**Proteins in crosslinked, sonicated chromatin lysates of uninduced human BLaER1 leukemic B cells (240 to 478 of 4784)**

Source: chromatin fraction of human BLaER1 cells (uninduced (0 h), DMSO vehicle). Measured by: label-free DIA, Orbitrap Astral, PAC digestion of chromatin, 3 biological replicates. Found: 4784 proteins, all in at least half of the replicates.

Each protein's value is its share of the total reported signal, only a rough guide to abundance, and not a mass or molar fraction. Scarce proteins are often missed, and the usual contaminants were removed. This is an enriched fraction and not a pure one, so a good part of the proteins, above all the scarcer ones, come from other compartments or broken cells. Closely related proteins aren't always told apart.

- C1QBP – Complement component 1 Q subcomponent-binding protein, mitochondrial — 0.048%, annotated in: mitochondrion and nucleus
- SNRPA – U1 small nuclear ribonucleoprotein A — 0.048%, annotated in: nucleus
- PPP2R1A – Serine/threonine-protein phosphatase 2A 65 kDa regulatory subunit A alpha isoform — 0.048%, annotated in: cytoplasm and nucleus
- RBBP7 – Histone-binding protein RBBP7 — 0.048%, annotated in: nucleus
- QARS1 – Glutamine--tRNA ligase — 0.048%, annotated in: cytoplasm and cytosol
- CRMP1 – Dihydropyrimidinase-related protein 1 — 0.047%, annotated in: cytoplasm and cytoskeleton
- NASP – Nuclear autoantigenic sperm protein — 0.047%, annotated in: cytoplasm and nucleus
- PSME1 – Proteasome activator complex subunit 1 — 0.047%
- U2AF2 – Splicing factor U2AF 65 kDa subunit — 0.046%, annotated in: nucleus
- HNRNPDL – Heterogeneous nuclear ribonucleoprotein D-like — 0.045%, annotated in: nucleus and cytoplasm
- SARNP – SAP domain-containing ribonucleoprotein — 0.045%, annotated in: nucleus
- RALY – RNA-binding protein Raly — 0.045%, annotated in: nucleus
- RPL29 – Large ribosomal subunit protein eL29 — 0.044%, annotated in: cytoplasm
- IDH2 – Isocitrate dehydrogenase [NADP], mitochondrial — 0.044%, annotated in: mitochondrion
- MT-CO2 – Cytochrome c oxidase subunit 2 — 0.044%, annotated in: mitochondrion
- AKR1B1 – Aldo-keto reductase family 1 member B1 — 0.044%, annotated in: cytoplasm
- PRDX3 – Thioredoxin-dependent peroxide reductase, mitochondrial — 0.044%, annotated in: mitochondrion and cytoplasm
- HSPH1 – Heat shock protein 105 kDa — 0.044%, annotated in: cytoplasm
- RPL19 – Large ribosomal subunit protein eL19 — 0.044%, annotated in: cytoplasm
- PPA1 – Inorganic pyrophosphatase — 0.043%, annotated in: cytoplasm
- YWHAQ – 14-3-3 protein theta — 0.043%, annotated in: cytoplasm
- TCL1A – T-cell leukemia/lymphoma protein 1A — 0.043%, annotated in: cytoplasm and nucleus
- SNRPE – Small nuclear ribonucleoprotein E — 0.043%, annotated in: cytoplasm and cytosol
- PSMA4 – Proteasome subunit alpha type-4 — 0.043%, annotated in: cytoplasm and nucleus
- MDH2 – Malate dehydrogenase, mitochondrial — 0.043%, annotated in: mitochondrion
- RBM3 – RNA-binding protein 3 — 0.043%, annotated in: nucleus and cytoplasm
- IDE – Insulin-degrading enzyme — 0.043%, annotated in: cytoplasm and cytosol
- RAB10 – Ras-related protein Rab-10 — 0.043%, annotated in: cytoplasmic vesicle membrane and Golgi
- RPS5 – Small ribosomal subunit protein uS7 — 0.042%, annotated in: cytoplasm and nucleus
- HNRNPA3 – Heterogeneous nuclear ribonucleoprotein A3 — 0.042%, annotated in: nucleus
- HNRNPR – Heterogeneous nuclear ribonucleoprotein R — 0.042%, annotated in: nucleus and microsome
- HNRNPAB – Heterogeneous nuclear ribonucleoprotein A/B — 0.041%, annotated in: nucleus and cytoplasm
- CDK1 – Cyclin-dependent kinase 1 — 0.04%, annotated in: nucleus and cytoplasm
- RPL18A – Large ribosomal subunit protein eL20 — 0.04%, annotated in: cytoplasm
- MRPL12 – Large ribosomal subunit protein bL12m — 0.04%, annotated in: mitochondrion
- HINT1 – Adenosine 5'-monophosphoramidase HINT1 — 0.04%, annotated in: cytoplasm and nucleus
- GMFG – Glia maturation factor gamma — 0.04%
- ATP5F1D – ATP synthase F(1) complex subunit delta, mitochondrial — 0.04%, annotated in: mitochondrion
- SPTBN1 – Spectrin beta chain, non-erythrocytic 1 — 0.04%, annotated in: cytoplasm and cytoskeleton
- ATP5PO – ATP synthase peripheral stalk subunit OSCP, mitochondrial — 0.039%, annotated in: mitochondrion
- PDLIM1 – PDZ and LIM domain protein 1 — 0.039%, annotated in: cytoplasm and cytoskeleton
- LRPPRC – Leucine-rich PPR motif-containing protein, mitochondrial — 0.039%, annotated in: mitochondrion and nucleus
- FUBP1 – Far upstream element-binding protein 1 — 0.039%, annotated in: nucleus
- ARPC4 – Actin-related protein 2/3 complex subunit 4 — 0.039%, annotated in: cytoplasm and cytoskeleton
- SSB – Lupus La protein — 0.039%, annotated in: nucleus
- COX5A – Cytochrome c oxidase subunit 5A, mitochondrial — 0.039%, annotated in: mitochondrion
- CAP1 – Adenylyl cyclase-associated protein 1 — 0.039%, annotated in: cell membrane
- HMGA1 – High mobility group protein HMG-I/HMG-Y — 0.039%, annotated in: nucleus and chromosome
- PSMA3 – Proteasome subunit alpha type-3 — 0.039%, annotated in: cytoplasm and nucleus
- XAB2 – Pre-mRNA-splicing factor SYF1 — 0.039%, annotated in: nucleus
- TMSB4X – Thymosin beta-4 — 0.038%, annotated in: cytoplasm and cytoskeleton
- EZR – Ezrin — 0.038%, annotated in: apical cell membrane and cell projection
- PRDX6 – Peroxiredoxin-6 — 0.038%, annotated in: cytoplasm and lysosome
- PSMB4 – Proteasome subunit beta type-4 — 0.038%, annotated in: cytoplasm and nucleus
- SPTAN1 – Spectrin alpha chain, non-erythrocytic 1 — 0.038%, annotated in: cytoplasm and cytoskeleton
- PSMB6 – Proteasome subunit beta type-6 — 0.038%, annotated in: cytoplasm and nucleus
- TMSB10 – Thymosin beta-10 — 0.038%, annotated in: cytoplasm and cytoskeleton
- IMPDH2 – Inosine-5'-monophosphate dehydrogenase 2 — 0.037%, annotated in: cytoplasm and nucleus
- CARHSP1 – Calcium-regulated heat-stable protein 1 — 0.037%, annotated in: cytoplasm and p-body
- SRSF1 – Serine/arginine-rich splicing factor 1 — 0.037%, annotated in: cytoplasm and nucleus
- RPL36A – Large ribosomal subunit protein eL42 — 0.037%, annotated in: cytoplasm
- CAPZB – F-actin-capping protein subunit beta — 0.036%, annotated in: cytoplasm and cytoskeleton
- HNRNPA0 – Heterogeneous nuclear ribonucleoprotein A0 — 0.036%, annotated in: nucleus
- SEPTIN2 – Septin-2 — 0.036%, annotated in: cytoplasm and cytoskeleton
- FKBP3 – Peptidyl-prolyl cis-trans isomerase FKBP3 — 0.036%, annotated in: nucleus
- CBX5 – Chromobox protein homolog 5 — 0.036%, annotated in: nucleus and chromosome
- VDAC2 – Non-selective voltage-gated ion channel VDAC2 — 0.036%, annotated in: mitochondrion and membrane
- GNAI2 – Guanine nucleotide-binding protein G(i) subunit alpha-2 — 0.036%, annotated in: cytoplasm and cytoskeleton
- PDIA3 – Protein disulfide-isomerase A3 — 0.036%, annotated in: endoplasmic reticulum and melanosome
- EIF4B – Eukaryotic translation initiation factor 4B — 0.036%
- UCHL1 – Ubiquitin carboxyl-terminal hydrolase isozyme L1 — 0.035%, annotated in: cytoplasm and endoplasmic reticulum
- FBL – rRNA 2'-O-methyltransferase fibrillarin — 0.035%, annotated in: nucleus and nucleolus
- TBCA – Tubulin-specific chaperone A — 0.035%, annotated in: cytoplasm and cytoskeleton
- RAC1 – Ras-related C3 botulinum toxin substrate 1 — 0.035%, annotated in: cell membrane and melanosome
- RCC2 – Protein RCC2 — 0.035%, annotated in: nucleus and nucleolus
- SLC25A6 – ADP/ATP translocase 3 — 0.035%, annotated in: mitochondrion and membrane
- WDR1 – WD repeat-containing protein 1 — 0.035%, annotated in: cytoplasm and cytoskeleton
- RPL30 – Large ribosomal subunit protein eL30 — 0.034%, annotated in: cytoplasm
- DEK – Protein DEK — 0.034%, annotated in: nucleus
- CCAR2 – Cell cycle and apoptosis regulator protein 2 — 0.034%, annotated in: nucleus and cytoplasm
- EIF3I – Eukaryotic translation initiation factor 3 subunit I — 0.034%, annotated in: cytoplasm
- PPP1CA – Serine/threonine-protein phosphatase PP1-alpha catalytic subunit — 0.033%, annotated in: cytoplasm and nucleus
- MTHFD1 – C-1-tetrahydrofolate synthase, cytoplasmic — 0.033%, annotated in: cytoplasm
- PSMD11 – 26S proteasome non-ATPase regulatory subunit 11 — 0.033%, annotated in: nucleus and cytoplasm
- NUTF2 – Nuclear transport factor 2 — 0.033%, annotated in: cytoplasm and cytosol
- FEN1 – Flap endonuclease 1 — 0.033%, annotated in: nucleus and nucleolus
- RUVBL1 – RuvB-like 1 — 0.033%, annotated in: nucleus and nucleoplasm
- EIF4H – Eukaryotic translation initiation factor 4H — 0.032%, annotated in: cytoplasm and perinuclear region
- IARS1 – Isoleucine--tRNA ligase, cytoplasmic — 0.032%, annotated in: cytoplasm and cytosol
- FSCN1 – Fascin — 0.032%, annotated in: cytoplasm and cytosol
- NONO – Non-POU domain-containing octamer-binding protein — 0.032%, annotated in: nucleus and nucleolus
- TLN1 – Talin-1 — 0.032%, annotated in: cell projection and ruffle membrane
- PSMB7 – Proteasome subunit beta type-7 — 0.032%, annotated in: cytoplasm and nucleus
- DDX47 – Probable ATP-dependent RNA helicase DDX47 — 0.032%, annotated in: nucleus and nucleolus
- KPNB1 – Importin subunit beta-1 — 0.032%, annotated in: cytoplasm and nucleus
- DPYSL2 – Dihydropyrimidinase-related protein 2 — 0.032%, annotated in: cytoplasm and cytosol
- ACLY – ATP-citrate synthase — 0.032%, annotated in: cytoplasm and cytosol
- FKBP4 – Peptidyl-prolyl cis-trans isomerase FKBP4 — 0.032%, annotated in: cytoplasm and cytosol
- GPI – Glucose-6-phosphate isomerase — 0.032%, annotated in: cytoplasm and secreted
- MDH1 – Malate dehydrogenase, cytoplasmic — 0.032%, annotated in: cytoplasm and cytosol
- PSMD2 – 26S proteasome non-ATPase regulatory subunit 2 — 0.031%
- AP3S1 – AP-3 complex subunit sigma-1 — 0.031%, annotated in: Golgi and cytoplasmic vesicle membrane
- RPS24 – Small ribosomal subunit protein eS24 — 0.031%, annotated in: cytoplasm and nucleus
- UBE2I – SUMO-conjugating enzyme UBC9 — 0.031%, annotated in: nucleus and cytoplasm
- ATP5F1C – ATP synthase F(1) complex subunit gamma, mitochondrial — 0.031%, annotated in: mitochondrion
- EIF3C – Eukaryotic translation initiation factor 3 subunit C — 0.031%, annotated in: cytoplasm
- POLD1 – DNA polymerase delta catalytic subunit — 0.031%, annotated in: nucleus
- SAFB2 – Scaffold attachment factor B2 — 0.031%, annotated in: cytoplasm and nucleus
- EIF2S3 – Eukaryotic translation initiation factor 2 subunit 3 — 0.031%, annotated in: cytoplasm and cytosol
- SF3B3 – Splicing factor 3B subunit 3 — 0.031%, annotated in: nucleus
- GDI2 – Rab GDP dissociation inhibitor beta — 0.031%, annotated in: cytoplasm and membrane
- DDX17 – Probable ATP-dependent RNA helicase DDX17 — 0.031%, annotated in: nucleus and nucleolus
- IRAG2 – Inositol 1,4,5-triphosphate receptor associated 2 — 0.03%, annotated in: cytoplasm and endoplasmic reticulum
- ST13 – Hsc70-interacting protein — 0.03%, annotated in: cytoplasm
- PSME3 – Proteasome activator complex subunit 3 — 0.03%, annotated in: nucleus and cytoplasm
- PRPF19 – Pre-mRNA-processing factor 19 — 0.03%, annotated in: nucleus and nucleoplasm
- CALR – Calreticulin — 0.03%, annotated in: endoplasmic reticulum and cytoplasm
- DDOST – Dolichyl-diphosphooligosaccharide--protein glycosyltransferase 48 kDa subunit — 0.03%, annotated in: endoplasmic reticulum
- RPLP1 – Large ribosomal subunit protein P1 — 0.03%
- BZW2 – eIF5-mimic protein 1 — 0.03%, annotated in: cytoplasm
- OLA1 – Obg-like ATPase 1 — 0.03%, annotated in: cytoplasm and nucleus
- SF3B2 – Splicing factor 3B subunit 2 — 0.03%, annotated in: nucleus
- HMGB3 – High mobility group protein B3 — 0.03%, annotated in: nucleus and chromosome
- KHDRBS1 – KH domain-containing, RNA-binding, signal transduction-associated protein 1 — 0.029%, annotated in: nucleus and cytoplasm
- PABPN1 – Polyadenylate-binding protein 2 — 0.029%, annotated in: nucleus and cytoplasm
- CS – Citrate synthase, mitochondrial — 0.029%, annotated in: mitochondrion
- PSMD8 – 26S proteasome non-ATPase regulatory subunit 8 — 0.029%
- ANXA6 – Annexin A6 — 0.029%, annotated in: cytoplasm and melanosome
- KARS1 – Lysine--tRNA ligase — 0.029%, annotated in: cytoplasm and cytosol
- YWHAG – 14-3-3 protein gamma — 0.029%, annotated in: cytoplasm and cytosol
- WDHD1 – WD repeat and HMG-box DNA-binding protein 1 — 0.029%, annotated in: nucleus and nucleoplasm
- CCS – Copper chaperone for superoxide dismutase — 0.029%, annotated in: cytoplasm
- ARPC5 – Actin-related protein 2/3 complex subunit 5 — 0.029%, annotated in: cytoplasm and cytoskeleton
- VDAC3 – Non-selective voltage-gated ion channel VDAC3 — 0.029%, annotated in: mitochondrion and membrane
- CORO1C – Coronin-1C — 0.029%, annotated in: cell membrane and cell projection
- SF3A3 – Splicing factor 3A subunit 3 — 0.029%, annotated in: nucleus
- SSR1 – Translocon-associated protein subunit alpha — 0.029%, annotated in: endoplasmic reticulum
- PSIP1 – PC4 and SFRS1-interacting protein — 0.029%, annotated in: nucleus
- ACTA1 – Actin, alpha skeletal muscle — 0.029%, annotated in: cytoplasm and cytoskeleton
- RTCB – RNA-splicing ligase RtcB homolog — 0.029%, annotated in: nucleus and cytoplasm
- PSMB1 – Proteasome subunit beta type-1 — 0.028%, annotated in: cytoplasm and nucleus
- HSPA1A/HSPA1B – Heat shock 70 kDa protein 1A — 0.028%, annotated in: cytoplasm and nucleus
- TUFM – Elongation factor Tu, mitochondrial — 0.028%, annotated in: mitochondrion
- TCEA1 – Transcription elongation factor A protein 1 — 0.028%, annotated in: nucleus
- NUDC – Nuclear migration protein nudC — 0.028%, annotated in: cytoplasm and cytoskeleton
- RPS21 – Small ribosomal subunit protein eS21 — 0.028%, annotated in: cytoplasm and cytosol
- PRKDC – DNA-dependent protein kinase catalytic subunit — 0.028%, annotated in: nucleus and nucleolus
- ACP1 – Low molecular weight phosphotyrosine protein phosphatase — 0.028%, annotated in: cytoplasm
- PSMC5 – 26S proteasome regulatory subunit 8 — 0.027%, annotated in: cytoplasm and nucleus
- EIF3K – Eukaryotic translation initiation factor 3 subunit K — 0.027%, annotated in: nucleus and cytoplasm
- CSE1L – Exportin-2 — 0.027%, annotated in: cytoplasm and nucleus
- EFTUD2 – 116 kDa U5 small nuclear ribonucleoprotein component — 0.027%, annotated in: nucleus
- SUB1 – Activated RNA polymerase II transcriptional coactivator p15 — 0.027%, annotated in: nucleus
- PSMD13 – 26S proteasome non-ATPase regulatory subunit 13 — 0.027%
- PSMB2 – Proteasome subunit beta type-2 — 0.027%, annotated in: cytoplasm and nucleus
- PSMC1 – 26S proteasome regulatory subunit 4 — 0.027%, annotated in: cytoplasm and nucleus
- MAPRE1 – Microtubule-associated protein RP/EB family member 1 — 0.027%, annotated in: cytoplasm and cytoskeleton
- XPO1 – Exportin-1 — 0.027%, annotated in: cytoplasm and nucleus
- RNPEP – Aminopeptidase B — 0.027%, annotated in: secreted
- DHX15 – ATP-dependent RNA helicase DHX15 — 0.027%, annotated in: nucleus and nucleolus
- SSRP1 – FACT complex subunit SSRP1 — 0.027%, annotated in: nucleus and nucleolus
- TPT1 – Translationally-controlled tumor protein — 0.027%, annotated in: cytoplasm
- RPS29 – Small ribosomal subunit protein uS14 — 0.026%, annotated in: cytoplasm and cytosol
- CEBPA – CCAAT/enhancer-binding protein alpha — 0.026%, annotated in: nucleus and nucleolus
- PSMC3 – 26S proteasome regulatory subunit 6A — 0.026%, annotated in: cytoplasm and nucleus
- ANP32E – Acidic leucine-rich nuclear phosphoprotein 32 family member E — 0.026%, annotated in: cytoplasm and nucleus
- SLIRP – SRA stem-loop-interacting RNA-binding protein, mitochondrial — 0.026%, annotated in: mitochondrion and nucleus
- PUF60 – Poly(U)-binding-splicing factor PUF60 — 0.026%, annotated in: nucleus
- PALS2 – Protein PALS2 — 0.026%, annotated in: membrane
- ACTN4 – Alpha-actinin-4 — 0.026%, annotated in: nucleus and cytoplasm
- ARF4 – ADP-ribosylation factor 4 — 0.026%, annotated in: Golgi and membrane
- RUVBL2 – RuvB-like 2 — 0.026%, annotated in: nucleus and nucleoplasm
- IQGAP1 – Ras GTPase-activating-like protein IQGAP1 — 0.026%, annotated in: cell membrane and nucleus
- PSMC2 – 26S proteasome regulatory subunit 7 — 0.026%, annotated in: cytoplasm
- EIF3L – Eukaryotic translation initiation factor 3 subunit L — 0.026%, annotated in: cytoplasm
- ARF5 – ADP-ribosylation factor 5 — 0.026%, annotated in: Golgi and cytoplasm
- SUMO1 – Small ubiquitin-related modifier 1 — 0.026%, annotated in: nucleus and cytoplasm
- ALDH18A1 – Delta-1-pyrroline-5-carboxylate synthase — 0.026%, annotated in: mitochondrion
- HSPA1L – Heat shock 70 kDa protein 1-like — 0.026%
- CIRBP – Cold-inducible RNA-binding protein — 0.025%, annotated in: nucleus and nucleoplasm
- TAGLN2 – Transgelin-2 — 0.025%
- CHORDC1 – Cysteine and histidine-rich domain-containing protein 1 — 0.025%
- PRMT1 – Protein arginine N-methyltransferase 1 — 0.025%, annotated in: nucleus and nucleoplasm
- SLC38A5 – Sodium-coupled neutral amino acid transporter 5 — 0.025%, annotated in: cell membrane
- RSF1 – Remodeling and spacing factor 1 — 0.025%, annotated in: nucleus
- SHMT2 – Serine hydroxymethyltransferase, mitochondrial — 0.025%, annotated in: mitochondrion and cytoplasm
- HNRNPF – Heterogeneous nuclear ribonucleoprotein F — 0.025%, annotated in: nucleus and nucleoplasm
- HSPA4 – Heat shock 70 kDa protein 4 — 0.025%, annotated in: cytoplasm
- SEPTIN6 – Septin-6 — 0.024%, annotated in: cytoplasm and cytoskeleton
- SRI – Sorcin — 0.024%, annotated in: cytoplasm and sarcoplasmic reticulum membrane
- TOP1 – DNA topoisomerase 1 — 0.024%, annotated in: nucleus and nucleolus
- MYL9 – Myosin regulatory light polypeptide 9 — 0.024%, annotated in: cytoplasm and cytoskeleton
- SNRNP70 – U1 small nuclear ribonucleoprotein 70 kDa — 0.024%, annotated in: nucleus and nucleoplasm
- EDF1 – Endothelial differentiation-related factor 1 — 0.024%, annotated in: cytoplasm and nucleus
- ATP5F1E/ATP5F1EP2 – ATP synthase F(1) complex subunit epsilon, mitochondrial — 0.024%, annotated in: mitochondrion
- NUDT21 – Cleavage and polyadenylation specificity factor subunit 5 — 0.024%, annotated in: nucleus and cytoplasm
- EIF3B – Eukaryotic translation initiation factor 3 subunit B — 0.024%, annotated in: cytoplasm and stress granule
- RPN1 – Dolichyl-diphosphooligosaccharide--protein glycosyltransferase subunit 1 — 0.024%, annotated in: endoplasmic reticulum and melanosome
- DDX39A – ATP-dependent RNA helicase DDX39A — 0.024%, annotated in: nucleus and cytoplasm
- LBR – Delta(14)-sterol reductase LBR — 0.024%, annotated in: nucleus and endoplasmic reticulum
- DBN1 – Drebrin — 0.024%, annotated in: cytoplasm and cell projection
- FKBP1A – Peptidyl-prolyl cis-trans isomerase FKBP1A — 0.024%, annotated in: cytoplasm and cytosol
- DECR1 – 2,4-dienoyl-CoA reductase [(3E)-enoyl-CoA-producing], mitochondrial — 0.024%, annotated in: mitochondrion
- TXNRD1 – Thioredoxin reductase 1, cytoplasmic — 0.024%, annotated in: cytoplasm and nucleus
- LSM3 – U6 snRNA-associated Sm-like protein LSm3 — 0.023%, annotated in: nucleus
- SNRPA1 – U2 small nuclear ribonucleoprotein A' — 0.023%, annotated in: nucleus
- DYNC1H1 – Cytoplasmic dynein 1 heavy chain 1 — 0.023%, annotated in: cytoplasm and cytoskeleton
- HDGF – Hepatoma-derived growth factor — 0.023%, annotated in: nucleus and cytoplasm
- GRPEL1 – GrpE protein homolog 1, mitochondrial — 0.023%, annotated in: mitochondrion
- PFDN2 – Prefoldin subunit 2 — 0.023%, annotated in: nucleus and cytoplasm
- TNPO1 – Transportin-1 — 0.023%, annotated in: cytoplasm and nucleus
- NUMA1 – Nuclear mitotic apparatus protein 1 — 0.023%, annotated in: nucleus and nucleoplasm
- KPNA2 – Importin subunit alpha-1 — 0.023%, annotated in: cytoplasm and nucleus
- CANX – Calnexin — 0.023%, annotated in: endoplasmic reticulum and mitochondrion
- EIF2S1 – Eukaryotic translation initiation factor 2 subunit 1 — 0.023%, annotated in: cytoplasm and stress granule
- API5 – Apoptosis inhibitor 5 — 0.022%, annotated in: nucleus and cytoplasm
- SLC25A5 – ADP/ATP translocase 2 — 0.022%, annotated in: mitochondrion and membrane
- FERMT3 – Fermitin family homolog 3 — 0.022%, annotated in: cell projection and podosome
- PSME2 – Proteasome activator complex subunit 2 — 0.022%
- CPNE3 – Copine-3 — 0.022%, annotated in: nucleus and cytoplasm
- ETF1 – Eukaryotic peptide chain release factor subunit 1 — 0.022%, annotated in: cytoplasm
- PFDN6 – Prefoldin subunit 6 — 0.022%
- PSMA2 – Proteasome subunit alpha type-2 — 0.022%, annotated in: cytoplasm and nucleus
- HNRNPH3 – Heterogeneous nuclear ribonucleoprotein H3 — 0.022%, annotated in: nucleus
- ANP32B – Acidic leucine-rich nuclear phosphoprotein 32 family member B — 0.022%, annotated in: nucleus and cytoplasm
- SF3B5 – Splicing factor 3B subunit 5 — 0.022%, annotated in: nucleus
- ACOT7 – Cytosolic acyl coenzyme A thioester hydrolase — 0.022%, annotated in: cytoplasm and cytosol
- RPL28 – Large ribosomal subunit protein eL28 — 0.022%, annotated in: cytoplasm
- GTF2I – General transcription factor II-I — 0.022%, annotated in: cytoplasm and nucleus
- MCM3 – DNA replication licensing factor MCM3 — 0.022%, annotated in: nucleus and chromosome
- PDCD6IP – Programmed cell death 6-interacting protein — 0.022%, annotated in: cytoplasm and cytosol
- ERP29 – Endoplasmic reticulum resident protein 29 — 0.022%, annotated in: endoplasmic reticulum and melanosome
- PGAM1 – Phosphoglycerate mutase 1 — 0.022%
- PSMD4 – 26S proteasome non-ATPase regulatory subunit 4 — 0.022%
- PEBP1 – Phosphatidylethanolamine-binding protein 1 — 0.021%, annotated in: cytoplasm
- EIF3F – Eukaryotic translation initiation factor 3 subunit F — 0.021%, annotated in: cytoplasm
- PRPS2 – Ribose-phosphate pyrophosphokinase 2 — 0.021%
- COX4I1 – Cytochrome c oxidase subunit 4 isoform 1, mitochondrial — 0.021%, annotated in: mitochondrion
- VCP – Transitional endoplasmic reticulum ATPase — 0.021%, annotated in: cytoplasm and cytosol